**IGLV2-18 Immunoglobulin lambda variable 2-18, Homo sapiens [A0A075B6J9]**

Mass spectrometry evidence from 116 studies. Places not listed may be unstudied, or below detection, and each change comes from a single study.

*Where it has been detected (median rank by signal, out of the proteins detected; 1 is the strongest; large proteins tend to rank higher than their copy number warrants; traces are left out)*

surgical drain fluid — no. 200 of 1700 (1 study)
tear fluid — no. 290 of 2700 (6 studies, 220 to 2000)
follicular fluid — no. 190 of 980 (1 study)
drain fluid — no. 280 of 1500 (1 study)
blood plasma — no. 180 of 370 (43 studies, middle half 150 to 200)
dermal interstitial fluid — no. 210 of 480 (1 study)
blood serum — no. 190 of 400 (16 studies, middle half 170 to 210)
blood plasma (Homo sapiens with Severe acute respiratory syndrome coronavirus 2) — no. 170 of 290 (1 study)
amniotic fluid — no. 420 of 1700 (2 studies, 400 to 450)
urine — no. 500 of 2100 (6 studies, 310 to 960)
saliva — no. 300 of 770 (3 studies, 230 to 430)
bronchoalveolar lavage fluid — no. 570 of 1800 (3 studies, 520 to 1600)
synovial fluid — no. 300 of 490 (1 study)
aqueous humor — no. 470 of 1100 (3 studies, 250 to 590)
sputum — no. 730 of 2600 (1 study)
feces — no. 360 of 610 (1 study)
bronchoalveolar lavage fluid (Homo sapiens with Severe acute respiratory syndrome coronavirus 2) — no. 430 of 720 (1 study)
blood — no. 490 of 950 (1 study)
cerebrospinal fluid — no. 520 of 1000 (9 studies, middle half 460 to 570)
skull — no. 1000 of 3300 (1 study)
lymph node perfusate — no. 910 of 1500 (1 study)
aortic valve — no. 1600 of 3800 (1 study)
uterine fluid — no. 1500 of 2400 (1 study)
skin — no. 2600 of 4400 (2 studies, 1400 to 3700)
left ventricle — no. 3400 of 6700 (2 studies)
liver metastasis — no. 3800 of 7000 (1 study)
colon mucosa — no. 3300 of 4900 (1 study)
myocardium — no. 3800 of 6000 (1 study)
ovarian tumor — no. 4900 of 8900 (1 study)
lung — no. 5100 of 8800 (3 studies, 4000 to 5600)
colorectal tumor — no. 5900 of 10000 (1 study)

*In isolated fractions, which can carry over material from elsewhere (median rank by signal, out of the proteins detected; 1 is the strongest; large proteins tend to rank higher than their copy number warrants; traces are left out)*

blood plasma, extracellular vesicles — no. 130 of 770 (4 studies, 54 to 220)
blood plasma, depleted of abundant proteins — no. 690 of 3500 (2 studies, 270 to 1100)

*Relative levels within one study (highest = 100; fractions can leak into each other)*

fractions of blood plasma: extracellular vesicles 100, whole 67, depleted of abundant proteins 3

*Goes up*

12 months of age vs 3 months of age [serum from infants in a mother-infant cohort]: 1.7x (n=22)
CKD stage 3 vs healthy controls [urine of adult people]: 5.3x (n=6)
CKD stage 5 vs healthy controls [urine of adult people]: 4.3x (n=6)
reconditioning with whole blood vs decellularized [tissue-engineered human veins]: 8.1x (n=15)

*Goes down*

adrenocortical tumour vs normal adrenal tissue [adrenal gland tissue from children]: 2x (n=32)
7 days storage vs immediate processing, citrate tube [large extracellular vesicles isolated from blood plasma of healthy adults]: quantified only in Citrate 0 d (n=3)

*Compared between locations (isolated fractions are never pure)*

extracellular vesicles vs neat plasma [Homo sapiens blood plasma]: 3.4x higher (n=2, technical repeats)